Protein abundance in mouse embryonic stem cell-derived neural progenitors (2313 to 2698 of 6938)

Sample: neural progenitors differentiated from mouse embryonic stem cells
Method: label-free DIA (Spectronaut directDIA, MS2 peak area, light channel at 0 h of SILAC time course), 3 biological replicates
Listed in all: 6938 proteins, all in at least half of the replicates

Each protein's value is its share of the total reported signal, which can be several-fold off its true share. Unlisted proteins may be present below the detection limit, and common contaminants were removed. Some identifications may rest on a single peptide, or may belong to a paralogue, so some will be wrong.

| Gene name | Protein name | Amount (ppm) |
| --- | --- | --- |
| Mapk14 | Mitogen-activated protein kinase 14 | 63 |
| Csk | Tyrosine-protein kinase CSK | 63 |
| Fhl3 | Four and a half LIM domains protein 3 | 63 |
| Orc5 | Origin recognition complex subunit 5 | 63 |
| Dcaf8 | DDB1- and CUL4-associated factor 8 | 63 |
| Tpx2 | Targeting protein for Xklp2 | 63 |
| Pmm2 | Phosphomannomutase 2 | 63 |
| Ints2 | Integrator complex subunit 2 | 63 |
| Slc35b2 | Adenosine 3'-phospho 5'-phosphosulfate transporter 1 | 63 |
| Dctn1 | Dynactin subunit 1 | 63 |
| Pacs1 | Phosphofurin acidic cluster sorting protein 1 | 63 |
| Dhdh | Trans-1,2-dihydrobenzene-1,2-diol dehydrogenase | 63 |
| Spart | Spartin | 63 |
| Rad51ap1 | RAD51-associated protein 1 | 62 |
| Rwdd1 | RWD domain-containing protein 1 | 62 |
| Tox4 | TOX high mobility group box family member 4 | 62 |
| Alpl | Alkaline phosphatase, tissue-nonspecific isozyme | 62 |
| Eif4g3 | Eukaryotic translation initiation factor 4 gamma 3 | 62 |
| Gipc1 | PDZ domain-containing protein GIPC1 | 62 |
| Suz12 | Polycomb protein Suz12 | 62 |
| Nup188 | Nucleoporin NUP188 | 62 |
| Fbxo22 | F-box only protein 22 | 62 |
| Usp47 | Ubiquitin carboxyl-terminal hydrolase 47 | 62 |
| Acaa1a | 3-ketoacyl-CoA thiolase A, peroxisomal | 62 |
| Sec24a | Protein transport protein Sec24A | 62 |
| Tsfm | Elongation factor Ts, mitochondrial | 62 |
| Tmem11 | Transmembrane protein 11, mitochondrial | 62 |
| Smad3 | Mothers against decapentaplegic homolog 3 | 62 |
| Chchd6 | MICOS complex subunit Mic25 | 62 |
| Nt5c2 | Cytosolic purine 5'-nucleotidase | 62 |
| Ccnh | Cyclin-H | 62 |
| Trim24 | Transcription intermediary factor 1-alpha | 62 |
| Prxl2a | Peroxiredoxin-like 2A | 62 |
| Tonsl | Tonsoku-like protein | 62 |
| Tm9sf3 | Transmembrane 9 superfamily member 3 | 62 |
| Rab10 | Ras-related protein Rab-10 | 62 |
| Cxadr | Coxsackievirus and adenovirus receptor homolog | 62 |
| Phc2 | Polyhomeotic-like protein 2 | 62 |
| Tm9sf2 | Transmembrane 9 superfamily member 2 | 62 |
| Tbc1d15 | TBC1 domain family member 15 | 61 |
| Nelfa | Negative elongation factor A | 61 |
| Mettl13 | eEF1A lysine and N-terminal methyltransferase | 61 |
| Uqcrh | Cytochrome b-c1 complex subunit 6, mitochondrial | 61 |
| Nemf | Ribosome quality control complex subunit NEMF | 61 |
| Hacd2 | Very-long-chain (3R)-3-hydroxyacyl-CoA dehydratase 2 | 61 |
| Srpk2 | SRSF protein kinase 2 | 61 |
| Zw10 | Centromere/kinetochore protein zw10 homolog | 61 |
| Pcyt1a | Choline-phosphate cytidylyltransferase A | 61 |
| Ccdc50 | Coiled-coil domain-containing protein 50 | 61 |
| Smarcd3 | SWI/SNF-related matrix-associated actin-dependent regulator of chromatin subfamily D member 3 | 61 |
| Bola1 | BolA-like protein 1 | 61 |
| Dhrs1 | Dehydrogenase/reductase SDR family member 1 | 61 |
| Sf3b4 | Splicing factor 3B subunit 4 | 61 |
| Tmem214 | Transmembrane protein 214 | 61 |
| Ca3 | Carbonic anhydrase 3 | 61 |
| Nufip2 | FMR1-interacting protein NUFIP2 | 61 |
| Anapc2 | Anaphase-promoting complex subunit 2 | 61 |
| Tns3 | Tensin-3 | 61 |
| Orc3 | Origin recognition complex subunit 3 | 61 |
| Bin1 | Myc box-dependent-interacting protein 1 | 61 |
| Ndufa7 | NADH dehydrogenase [ubiquinone] 1 alpha subcomplex subunit 7 | 61 |
| Zmat2 | Zinc finger matrin-type protein 2 | 61 |
| Phf6 | PHD finger protein 6 | 61 |
| Tfb1m | Dimethyladenosine transferase 1, mitochondrial | 61 |
| Agfg1 | Arf-GAP domain and FG repeat-containing protein 1 | 61 |
| Armc8 | Armadillo repeat-containing protein 8 | 61 |
| Dag1 | Dystroglycan 1 | 61 |
| Exosc7 | Exosome complex exonuclease RRP42 | 61 |
| Gfpt1 | Glutamine--fructose-6-phosphate aminotransferase [isomerizing] 1 | 61 |
| Ahsa2 | Activator of 90 kDa heat shock protein ATPase homolog 2 | 61 |
| Med11 | Mediator of RNA polymerase II transcription subunit 11 | 61 |
| Mrpl11 | Large ribosomal subunit protein uL11m | 61 |
| Ptprf | Receptor-type tyrosine-protein phosphatase F | 60 |
| Cmas | N-acylneuraminate cytidylyltransferase | 60 |
| Zc2hc1a | Zinc finger C2HC domain-containing protein 1A | 60 |
| Abi2 | Abl interactor 2 | 60 |
| Ppp2cb | Serine/threonine-protein phosphatase 2A catalytic subunit beta isoform | 60 |
| Ndc1 | Nucleoporin NDC1 | 60 |
| Cmtr1 | Cap-specific mRNA (nucleoside-2'-O-)-methyltransferase 1 | 60 |
| Ampd2 | AMP deaminase 2 | 60 |
| Ranbp6 | Ran-binding protein 6 | 60 |
| Rbbp6 | E3 ubiquitin-protein ligase RBBP6 | 60 |
| Hspg2 | Basement membrane-specific heparan sulfate proteoglycan core protein | 60 |
| Ints5 | Integrator complex subunit 5 | 60 |
| Asah1 | Acid ceramidase | 60 |
| Ppp1r14b | Protein phosphatase 1 regulatory subunit 14B | 60 |
| Sgpl1 | Sphingosine-1-phosphate lyase 1 | 60 |
| Cadm1 | Cell adhesion molecule 1 | 60 |
| Melk | Maternal embryonic leucine zipper kinase | 60 |
| Trim33 | E3 ubiquitin-protein ligase TRIM33 | 60 |
| Manf | Mesencephalic astrocyte-derived neurotrophic factor | 60 |
| Kdm3b | Lysine-specific demethylase 3B | 60 |
| Incenp | Inner centromere protein | 60 |
| Ina | Alpha-internexin | 60 |
| Grb10 | Growth factor receptor-bound protein 10 | 60 |
| Nop9 | Nucleolar protein 9 | 60 |
| Q3U6N9 | UPF0488 protein C8orf33 homolog | 60 |
| Usp15 | Ubiquitin carboxyl-terminal hydrolase 15 | 60 |
| Mnat1 | CDK-activating kinase assembly factor MAT1 | 60 |
| Acads | Short-chain specific acyl-CoA dehydrogenase, mitochondrial | 60 |
| Hnrnph2 | Heterogeneous nuclear ribonucleoprotein H2 | 60 |
| Thoc3 | THO complex subunit 3 | 60 |
| Kpna1 | Importin subunit alpha-5 | 59 |
| Syngr2 | Synaptogyrin-2 | 59 |
| Ube4b | Ubiquitin conjugation factor E4 B | 59 |
| Sypl1 | Synaptophysin-like protein 1 | 59 |
| Cggbp1 | CGG triplet repeat-binding protein 1 | 59 |
| Mrps26 | Small ribosomal subunit protein mS26 | 59 |
| Nkx2-2 | Homeobox protein Nkx-2.2 | 59 |
| Srpra | Signal recognition particle receptor subunit alpha | 59 |
| Utp14b | U3 small nucleolar RNA-associated protein 14 homolog B | 59 |
| Palm | Paralemmin-1 | 59 |
| Lztfl1 | Leucine zipper transcription factor-like protein 1 | 59 |
| Pold2 | DNA polymerase delta subunit 2 | 59 |
| Ints7 | Integrator complex subunit 7 | 59 |
| Naxd | ATP-dependent (S)-NAD(P)H-hydrate dehydratase | 59 |
| Mrps28 | Small ribosomal subunit protein bS1m | 59 |
| Mrps24 | Small ribosomal subunit protein uS3m | 59 |
| Pclaf | PCNA-associated factor | 59 |
| Clpx | ATP-dependent clpX-like chaperone, mitochondrial | 59 |
| Tsc22d3 | TSC22 domain family protein 3 | 59 |
| Ncdn | Neurochondrin | 59 |
| Wdr55 | WD repeat-containing protein 55 | 59 |
| Apeh | Acylamino-acid-releasing enzyme | 59 |
| Ptgr1 | Prostaglandin reductase 1 | 59 |
| Mtch1 | Mitochondrial carrier homolog 1 | 59 |
| Ctsz | Cathepsin Z | 59 |
| Ptpn23 | Tyrosine-protein phosphatase non-receptor type 23 | 59 |
| Lamc1 | Laminin subunit gamma-1 | 59 |
| Znf593 | Zinc finger protein 593 | 59 |
| Acp6 | Lysophosphatidic acid phosphatase type 6 | 59 |
| Yy1 | Transcriptional repressor protein YY1 | 59 |
| Ints10 | Integrator complex subunit 10 | 59 |
| Dnajb6 | DnaJ homolog subfamily B member 6 | 59 |
| Ung | Uracil-DNA glycosylase | 59 |
| Mrps17 | Small ribosomal subunit protein uS17m | 59 |
| Tpm2 | Tropomyosin beta chain | 59 |
| Ttc4 | Tetratricopeptide repeat protein 4 | 59 |
| Fam193a | Protein FAM193A | 58 |
| Bccip | BRCA2 and CDKN1A-interacting protein | 58 |
| Cetn2 | Centrin-2 | 58 |
| Fah | Fumarylacetoacetase | 58 |
| Ubqln4 | Ubiquilin-4 | 58 |
| Mrpl43 | Large ribosomal subunit protein mL43 | 58 |
| Slbp | Histone RNA hairpin-binding protein | 58 |
| Cept1 | Choline/ethanolaminephosphotransferase 1 | 58 |
| Mia3 | Transport and Golgi organization protein 1 homolog | 58 |
| Stxbp2 | Syntaxin-binding protein 2 | 58 |
| Fkbp11 | Peptidyl-prolyl cis-trans isomerase FKBP11 | 58 |
| Urb1 | Nucleolar pre-ribosomal-associated protein 1 | 58 |
| Mccc2 | Methylcrotonoyl-CoA carboxylase beta chain, mitochondrial | 58 |
| Tmed5 | Transmembrane emp24 domain-containing protein 5 | 58 |
| Polr1e | DNA-directed RNA polymerase I subunit RPA49 | 58 |
| Cdipt | CDP-diacylglycerol--inositol 3-phosphatidyltransferase | 58 |
| Gtf2a2 | Transcription initiation factor IIA subunit 2 | 58 |
| Map3k4 | Mitogen-activated protein kinase kinase kinase 4 | 58 |
| Ppig | Peptidyl-prolyl cis-trans isomerase G | 58 |
| Ppie | Peptidyl-prolyl cis-trans isomerase E | 58 |
| Get4 | Golgi to ER traffic protein 4 homolog | 58 |
| Ebp | 3-beta-hydroxysteroid-Delta(8),Delta(7)-isomerase | 58 |
| Crebbp | Histone lysine acetyltransferase CREBBP | 58 |
| Paxbp1 | PAX3- and PAX7-binding protein 1 | 58 |
| Tamm41 | Phosphatidate cytidylyltransferase, mitochondrial | 58 |
| Chmp1b2 | Charged multivesicular body protein 1B2 | 58 |
| Fam32a | Protein FAM32A | 58 |
| Ipo8 | Importin-8 | 58 |
| Galnt2 | Polypeptide N-acetylgalactosaminyltransferase 2 | 58 |
| Rfk | Riboflavin kinase | 58 |
| Rbm19 | Probable RNA-binding protein 19 | 58 |
| Leo1 | RNA polymerase-associated protein LEO1 | 57 |
| Ak4 | Adenylate kinase 4, mitochondrial | 57 |
| Rabep2 | Rab GTPase-binding effector protein 2 | 57 |
| Csrp2 | Cysteine and glycine-rich protein 2 | 57 |
| Med17 | Mediator of RNA polymerase II transcription subunit 17 | 57 |
| Mrps30 | Large ribosomal subunit protein mL65 | 57 |
| Gstz1 | Maleylacetoacetate isomerase | 57 |
| Eea1 | Early endosome antigen 1 | 57 |
| Znf431 | Zinc finger protein 431 | 57 |
| Kif4 | Chromosome-associated kinesin KIF4 | 57 |
| Tkfc | Triokinase/FMN cyclase | 57 |
| Rpap3 | RNA polymerase II-associated protein 3 | 57 |
| Rragb | Ras-related GTP-binding protein B | 57 |
| Fam114a2 | Protein FAM114A2 | 57 |
| Chmp3 | Charged multivesicular body protein 3 | 57 |
| Jam3 | Junctional adhesion molecule C | 57 |
| Atrx | Transcriptional regulator ATRX | 57 |
| Cd151 | CD151 antigen | 57 |
| Ubxn4 | UBX domain-containing protein 4 | 57 |
| Mphosph10 | U3 small nucleolar ribonucleoprotein protein MPP10 | 57 |
| Ak1 | Adenylate kinase isoenzyme 1 | 57 |
| Uqcrb | Cytochrome b-c1 complex subunit 7 | 56 |
| Ncapd3 | Condensin-2 complex subunit D3 | 56 |
| Mrpl23 | Large ribosomal subunit protein uL23m | 56 |
| Mmtag2 | Multiple myeloma tumor-associated protein 2 homolog | 56 |
| Gclc | Glutamate--cysteine ligase catalytic subunit | 56 |
| Eef1akmt1 | EEF1A lysine methyltransferase 1 | 56 |
| Hdhd5 | Haloacid dehalogenase-like hydrolase domain-containing 5 | 56 |
| Rae1 | mRNA export factor | 56 |
| Pdlim5 | PDZ and LIM domain protein 5 | 56 |
| Golph3 | Golgi phosphoprotein 3 | 56 |
| Gkap1 | G kinase-anchoring protein 1 | 56 |
| Utp14a | U3 small nucleolar RNA-associated protein 14 homolog A | 56 |
| Poglut1 | Protein O-glucosyltransferase 1 | 56 |
| Pycr2 | Pyrroline-5-carboxylate reductase 2 | 56 |
| Ccdc22 | Coiled-coil domain-containing protein 22 | 56 |
| Heatr5b | HEAT repeat-containing protein 5B | 56 |
| Ubl7 | Ubiquitin-like protein 7 | 56 |
| Mrpl1 | Large ribosomal subunit protein uL1m | 56 |
| Limd1 | LIM domain-containing protein 1 | 56 |
| Fntb | Protein farnesyltransferase subunit beta | 56 |
| Larp4b | La-related protein 4B | 56 |
| Wdr33 | pre-mRNA 3' end processing protein WDR33 | 56 |
| Smarcal1 | SWI/SNF-related matrix-associated actin-dependent regulator of chromatin subfamily A-like protein 1 | 56 |
| Cdc26 | Anaphase-promoting complex subunit CDC26 | 56 |
| Unc45a | Protein unc-45 homolog A | 56 |
| Unc119b | Protein unc-119 homolog B | 56 |
| Gstt2 | Glutathione S-transferase theta-2 | 56 |
| Tsr2 | Pre-rRNA-processing protein TSR2 homolog | 56 |
| Jak1 | Tyrosine-protein kinase JAK1 | 56 |
| Ghitm | Growth hormone-inducible transmembrane protein | 56 |
| Tmx2 | Thioredoxin-related transmembrane protein 2 | 56 |
| Gclm | Glutamate--cysteine ligase regulatory subunit | 56 |
| Atp6v0a1 | V-type proton ATPase 116 kDa subunit a 1 | 55 |
| Cip2a | Protein CIP2A | 55 |
| Polr1d | DNA-directed RNA polymerases I and III subunit RPAC2 | 55 |
| Dpysl4 | Dihydropyrimidinase-related protein 4 | 55 |
| Tbk1 | Serine/threonine-protein kinase TBK1 | 55 |
| Rnpep | Aminopeptidase B | 55 |
| Man2b1 | Lysosomal alpha-mannosidase | 55 |
| Sugp1 | SURP and G-patch domain-containing protein 1 | 55 |
| Homer3 | Homer protein homolog 3 | 55 |
| Setd3 | Actin-histidine N-methyltransferase | 55 |
| Nol6 | Nucleolar protein 6 | 55 |
| Dynlrb1 | Dynein light chain roadblock-type 1 | 55 |
| Clp1 | Polyribonucleotide 5'-hydroxyl-kinase Clp1 | 55 |
| Stx12 | Syntaxin-12 | 55 |
| Lamtor1 | Ragulator complex protein LAMTOR1 | 55 |
| Hmmr | Hyaluronan mediated motility receptor | 55 |
| Pbk | Lymphokine-activated killer T-cell-originated protein kinase | 55 |
| Tmed4 | Transmembrane emp24 domain-containing protein 4 | 55 |
| Mrpl18 | Large ribosomal subunit protein uL18m | 55 |
| Trip12 | E3 ubiquitin-protein ligase TRIP12 | 55 |
| Brd2 | Bromodomain-containing protein 2 | 55 |
| Cemip2 | Cell surface hyaluronidase | 55 |
| Tdp2 | Tyrosyl-DNA phosphodiesterase 2 | 55 |
| Nubp2 | Cytosolic Fe-S cluster assembly factor NUBP2 | 55 |
| Diaph1 | Protein diaphanous homolog 1 | 55 |
| Uck2 | Uridine-cytidine kinase 2 | 55 |
| Ppp3ca | Protein phosphatase 3 catalytic subunit alpha | 54 |
| Otud6b | Deubiquitinase OTUD6B | 54 |
| Ppil2 | RING-type E3 ubiquitin-protein ligase PPIL2 | 54 |
| Lsg1 | Large subunit GTPase 1 homolog | 54 |
| Dctn4 | Dynactin subunit 4 | 54 |
| Fcf1 | rRNA-processing protein FCF1 homolog | 54 |
| Slc27a3 | Long-chain fatty acid transport protein 3 | 54 |
| Mxra7 | Matrix-remodeling-associated protein 7 | 54 |
| Gpx7 | Glutathione peroxidase 7 | 54 |
| Efhd2 | EF-hand domain-containing protein D2 | 54 |
| Patz1 | POZ (BTB) and AT hook-containing zinc finger 1 | 54 |
| Plcg2 | 1-phosphatidylinositol 4,5-bisphosphate phosphodiesterase gamma-2 | 54 |
| Myo9b | Unconventional myosin-IXb | 54 |
| Glmn | Glomulin | 54 |
| Ivd | Isovaleryl-CoA dehydrogenase, mitochondrial | 54 |
| H2-K1 | H-2 class I histocompatibility antigen, K-B alpha chain | 54 |
| Arhgef7 | Rho guanine nucleotide exchange factor 7 | 54 |
| Tktl2 | Transketolase-like protein 2 | 54 |
| Ilk | Scaffold protein ILK | 54 |
| Mtr | Methionine synthase | 54 |
| Cdc42bpb | Serine/threonine-protein kinase MRCK beta | 54 |
| Sra1 | Steroid receptor RNA activator 1 | 54 |
| Mcrip1 | Mapk-regulated corepressor-interacting protein 1 | 54 |
| Mcts1 | Malignant T-cell-amplified sequence 1 | 54 |
| Lamb2 | Laminin subunit beta-2 | 54 |
| Tmem126a | Transmembrane protein 126A | 54 |
| Strip1 | Striatin-interacting protein 1 | 54 |
| Arf6 | ADP-ribosylation factor 6 | 54 |
| Nme4 | Nucleoside diphosphate kinase, mitochondrial | 54 |
| Alkbh5 | RNA demethylase ALKBH5 | 54 |
| Kif7 | Kinesin-like protein KIF7 | 54 |
| Prkaa1 | 5'-AMP-activated protein kinase catalytic subunit alpha-1 | 54 |
| Dhx33 | ATP-dependent RNA helicase DHX33 | 54 |
| Ccnb1 | G2/mitotic-specific cyclin-B1 | 54 |
| Nnat | Neuronatin | 54 |
| Lancl1 | Glutathione S-transferase LANCL1 | 54 |
| Riok1 | Serine/threonine-protein kinase RIO1 | 53 |
| Mms19 | MMS19 nucleotide excision repair protein homolog | 53 |
| Dbt | Lipoamide acyltransferase component of branched-chain alpha-keto acid dehydrogenase complex, mitochondrial | 53 |
| Flii | Protein flightless-1 homolog | 53 |
| Bpnt2 | Golgi-resident adenosine 3',5'-bisphosphate 3'-phosphatase | 53 |
| Pum2 | Pumilio homolog 2 | 53 |
| Gpkow | G-patch domain and KOW motifs-containing protein | 53 |
| Srp14 | Signal recognition particle 14 kDa protein | 53 |
| Ndufb8 | NADH dehydrogenase [ubiquinone] 1 beta subcomplex subunit 8, mitochondrial | 53 |
| Mrpl46 | Large ribosomal subunit protein mL46 | 53 |
| Mrps15 | Small ribosomal subunit protein uS15m | 53 |
| Lage3 | EKC/KEOPS complex subunit Lage3 | 53 |
| Efl1 | Elongation factor-like GTPase 1 | 53 |
| Gatd3 | Glutamine amidotransferase-like class 1 domain-containing protein 3, mitochondrial | 53 |
| Bcat2 | Branched-chain-amino-acid aminotransferase, mitochondrial | 53 |
| Utp11 | Probable U3 small nucleolar RNA-associated protein 11 | 53 |
| Ergic3 | Endoplasmic reticulum-Golgi intermediate compartment protein 3 | 53 |
| Mrpl41 | Large ribosomal subunit protein mL41 | 53 |
| Dcun1d5 | DCN1-like protein 5 | 53 |
| Nmt2 | Glycylpeptide N-tetradecanoyltransferase 2 | 53 |
| Ehd3 | EH domain-containing protein 3 | 53 |
| Gng12 | Guanine nucleotide-binding protein G(I)/G(S)/G(O) subunit gamma-12 | 53 |
| Polr1b | DNA-directed RNA polymerase I subunit RPA2 | 53 |
| Dbi | Acyl-CoA-binding protein | 53 |
| Dmac1 | Distal membrane-arm assembly complex protein 1 | 53 |
| Ndufa5 | NADH dehydrogenase [ubiquinone] 1 alpha subcomplex subunit 5 | 53 |
| Lsm14a | Protein LSM14 homolog A | 53 |
| Stag1 | Cohesin subunit SA-1 | 53 |
| Mrpl53 | Large ribosomal subunit protein mL53 | 53 |
| Eml2 | Echinoderm microtubule-associated protein-like 2 | 53 |
| Cdk12 | Cyclin-dependent kinase 12 | 53 |
| Rbms1 | RNA-binding motif, single-stranded-interacting protein 1 | 53 |
| Mia2 | Melanoma inhibitory activity protein 2 | 53 |
| Wdr48 | WD repeat-containing protein 48 | 53 |
| Tbc1d17 | TBC1 domain family member 17 | 52 |
| Ezh2 | Histone-lysine N-methyltransferase EZH2 | 52 |
| Bag2 | BAG family molecular chaperone regulator 2 | 52 |
| Rwdd4 | RWD domain-containing protein 4 | 52 |
| Ndufa3 | NADH dehydrogenase [ubiquinone] 1 alpha subcomplex subunit 3 | 52 |
| Sec63 | Translocation protein SEC63 homolog | 52 |
| Lancl2 | LanC-like protein 2 | 52 |
| Scrn2 | Secernin-2 | 52 |
| Stau1 | Double-stranded RNA-binding protein Staufen homolog 1 | 52 |
| Nudt2 | Bis(5'-nucleosyl)-tetraphosphatase [asymmetrical] | 52 |
| Jmjd6 | Bifunctional arginine demethylase and lysyl-hydroxylase JMJD6 | 52 |
| Dph5 | Diphthine methyl ester synthase | 52 |
| Crlf3 | Cytokine receptor-like factor 3 | 52 |
| Diablo | Diablo IAP-binding mitochondrial protein | 52 |
| Ppp2r5e | Serine/threonine-protein phosphatase 2A 56 kDa regulatory subunit epsilon isoform | 52 |
| Dhrs7b | Dehydrogenase/reductase SDR family member 7B | 52 |
| Yars2 | Tyrosine--tRNA ligase, mitochondrial | 52 |
| Vps26b | Vacuolar protein sorting-associated protein 26B | 52 |
| Ttc5 | Tetratricopeptide repeat protein 5 | 52 |
| Foxb1 | Forkhead box protein B1 | 52 |
| Xpnpep3 | Xaa-Pro aminopeptidase 3 | 52 |
| Cdc123 | Translation initiation factor eIF2 assembly protein | 52 |
| Tut1 | Speckle targeted PIP5K1A-regulated poly(A) polymerase | 52 |
| Snap29 | Synaptosomal-associated protein 29 | 52 |
| Rab21 | Ras-related protein Rab-21 | 52 |
| Ulk1 | Serine/threonine-protein kinase ULK1 | 52 |
| Tpd52 | Tumor protein D52 | 52 |
| Wrnip1 | ATPase WRNIP1 | 52 |
| Gstm5 | Glutathione S-transferase Mu 5 | 52 |
| Fnta | Protein farnesyltransferase/geranylgeranyltransferase type-1 subunit alpha | 52 |
| Syne1 | Nesprin-1 | 52 |
| Stk4 | Serine/threonine-protein kinase 4 | 52 |
| Gpatch4 | G patch domain-containing protein 4 | 51 |
| Nfyc | Nuclear transcription factor Y subunit gamma | 51 |
| Kif22 | Kinesin-like protein KIF22 | 51 |
| Naa40 | N-alpha-acetyltransferase 40 | 51 |
| Morf4l1 | Mortality factor 4-like protein 1 | 51 |
| Ddrgk1 | DDRGK domain-containing protein 1 | 51 |
| Dctn3 | Dynactin subunit 3 | 51 |
| Slc4a7 | Sodium bicarbonate cotransporter 3 | 51 |
| Plod2 | Procollagen-lysine,2-oxoglutarate 5-dioxygenase 2 | 51 |
| Ncald | Neurocalcin-delta | 51 |
| Lypla2 | Acyl-protein thioesterase 2 | 51 |
| Hirip3 | HIRA-interacting protein 3 | 51 |
| Atl2 | Atlastin-2 | 51 |
| Gtf3c5 | General transcription factor 3C polypeptide 5 | 51 |
| Impdh1 | Inosine-5'-monophosphate dehydrogenase 1 | 51 |
| Emc4 | ER membrane protein complex subunit 4 | 51 |
| Dnajc3 | DnaJ homolog subfamily C member 3 | 51 |
| Pecr | Peroxisomal trans-2-enoyl-CoA reductase | 51 |
| Srp9 | Signal recognition particle 9 kDa protein | 51 |
| Top3b | DNA topoisomerase 3-beta-1 | 51 |
| Hmgcl | Hydroxymethylglutaryl-CoA lyase, mitochondrial | 51 |
| Znf428 | Zinc finger protein 428 | 51 |
| Med22 | Mediator of RNA polymerase II transcription subunit 22 | 51 |
| Gfm2 | Ribosome-releasing factor 2, mitochondrial | 51 |
| Hmox2 | Heme oxygenase 2 | 51 |
| Htra2 | Serine protease HTRA2, mitochondrial | 51 |
| Gyg1 | Glycogenin-1 | 51 |
| Mrpl27 | Large ribosomal subunit protein bL27m | 51 |
| Ube2d1 | Ubiquitin-conjugating enzyme E2 D1 | 51 |
| Pitpnc1 | Cytoplasmic phosphatidylinositol transfer protein 1 | 51 |
| Rhog | Rho-related GTP-binding protein RhoG | 51 |
| Tfip11 | Tuftelin-interacting protein 11 | 51 |
| Wdr70 | WD repeat-containing protein 70 | 50 |
| Cpt2 | Carnitine O-palmitoyltransferase 2, mitochondrial | 50 |
| Adissp | Adipose-secreted signaling protein | 50 |
| Tbrg4 | FAST kinase domain-containing protein 4 | 50 |